## RTN4 (Reticulon), Felis catus

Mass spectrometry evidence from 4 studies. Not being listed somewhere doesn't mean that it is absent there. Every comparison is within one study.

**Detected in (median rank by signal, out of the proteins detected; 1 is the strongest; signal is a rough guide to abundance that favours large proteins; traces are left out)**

- brain	#190 of 1300 (1 study)
- skeletal muscle	#390 of 2100 (1 study)
- renal medulla	#880 of 2400 (1 study)
- renal cortex	#1000 of 2600 (1 study)
- connective tissue	#1100 of 1800 (1 study)
- oocytes	#1700 of 3200 (1 study)